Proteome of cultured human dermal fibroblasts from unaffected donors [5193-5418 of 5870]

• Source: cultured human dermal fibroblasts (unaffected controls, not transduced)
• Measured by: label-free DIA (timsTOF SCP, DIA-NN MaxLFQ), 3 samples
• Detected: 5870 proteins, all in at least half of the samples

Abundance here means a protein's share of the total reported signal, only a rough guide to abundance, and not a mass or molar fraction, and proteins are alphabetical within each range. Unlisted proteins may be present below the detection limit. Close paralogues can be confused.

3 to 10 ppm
• AARS2
• ABCA6
• ABCC3
• ABHD16A
• ABHD17B
• ABLIM1
• ACSS2
• AGPAT5
• AKT2
• ANKHD1
• ANKRD27
• APAF1
• APBB1IP
• APOBEC3C
• ARHGAP32
• ASF1A
• ATF7
• ATM
• ATP5IF1
• AVEN
• AVL9
• BAZ1A
• BBS1
• BCAR1
• BID
• BRD1
• BTD
• BUD13
• BUD23
• C1orf52
• C3orf38
• CACUL1
• CASKIN2
• CBLL1
• CBX8
• CCDC43
• CCDC82
• CD14
• CD320
• CDKN1A
• CEP350
• CHST3
• CISD3
• CIT
• CLN5
• CNOT4
• CNOT7
• CNOT8
• COG5
• CRYBG1
• CRYBG3
• CSTF2T
• CTSH
• CUSTOS
• CXCL1
• CYLD
• DAAM1
• DCTPP1
• DHTKD1
• DHX57
• DKK3
• DUS3L
• ECD
• ELP3
• EPB41L5
• EXOSC4
• FABP3
• FADD
• FASTKD5
• FBN2
• FBXO38
• FST
• GALNT6
• GID4
• GNL3L
• GNPDA2
• GSE1
• GSTM5
• HAL
• HAUS2
• HDAC3
• HDDC2
• HECTD4
• HIGD2A
• HMGXB4
• HPS3
• HPS5
• HSD3B7
• HSDL1
• HTRA3
• IDS
• IFIT1
• IFT172
• IFT22
• IFT25
• IFT81
• IL1RAP
• IRF3
• ISOC1
• ITFG2
• ITGB2
• ITPR1
• KCNMA1
• KDM5C
• KEAP1
• KIAA0930
• KIT
• KRT13
• L3HYPDH
• LIMD1
• LRCH1
• LTV1
• MAP3K4
• MAPK8
• MAPKAP1
• MED12
• MED13
• MED27
• MEF2D
• MFAP5
• MGAT4B
• MKRN1
• MLLT1
• MROH1
• MRPL19
• MTG1
• MTMR3
• MTRR
• NBR1
• NEK1
• NFRKB
• NOL3
• NSMCE3
• NUDT2
• PCDHGB7
• PFAS
• PGM2L1
• PHKA2
• PHLDA2
• PNO1
• PNPO
• POLD2
• POLR1E
• POLR3B
• POLR3C
• PPAT
• PPM1B
• PRR12
• PRUNE1
• PTAR1
• PTGR3
• PTPRF
• R3HCC1
• RANBP10
• RAPGEF2
• RECQL5
• RETREG3
• RFC5
• RHOBTB3
• RNASE4
• RNF170
• RNF25
• RPE
• RPF1
• RREB1
• RXRA
• SAMD4A
• SAMD9L
• SARM1
• SCD
• SDCCAG8
• SEC11C
• SERPINI1
• SETDB1
• SHMT1
• SLC12A6
• SLC2A13
• SLC36A1
• SLC5A3
• SMG6
• SMG7
• SRCAP
• SSR1
• STEAP2
• STK17B
• SYNM
• TARBP2
• TARS2
• TARS3
• TBC1D2B
• TENT2
• TGFBRAP1
• THBD
• THUMPD3
• TK2
• TNFAIP6
• TRAF6
• TRAFD1
• TRAPPC10
• TTC17
• TXLNG
• UBAP2
• UBASH3B
• UPP1
• VEPH1
• VEZF1
• VPS13A
• WASF1
• WDFY2
• WDR45
• WDR55
• WRN
• WWC2
• YEATS2
• ZBTB21
• ZDHHC6
• ZFP36L2
• ZHX2
• ZMIZ1
• ZMYM2
• ZNF280C
• ZNF280D
• ZNF460
• ZNF532
• ZNF692
• ZNF830